== Caenorhabditis elegans rab-39 Ras-related protein rab-39 [Q18969] ==

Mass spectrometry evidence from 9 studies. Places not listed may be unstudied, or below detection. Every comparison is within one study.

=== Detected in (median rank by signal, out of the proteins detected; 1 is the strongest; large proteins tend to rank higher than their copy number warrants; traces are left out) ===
• whole organism; #2700 of 4400 (2 studies, 1900 to 3400)
• L4 larva; #3200 of 6000 (1 study)
• young adult; #3100 of 5400 (1 study)
• whole body; #3100 of 5300 (4 studies, 450 to 3300)

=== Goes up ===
• 1-day-old adult Caenorhabditis elegans wild-type worms | cisplatin (300 ug/ml, 6 h) vs untreated | 1.3x (n=4)

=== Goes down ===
• whole L1 larvae of Caenorhabditis elegans lin-52(n771) mutants | UV-B (60 mJ/cm2, 6 h) vs mock treatment | 1.8x (n=5)
• insoluble fraction of lysate from non-synchronized hsp-17 deletion Caenorhabditis elegans heated at 37 °C | added Sip1 vs no added chaperone | 2.5x (n=4)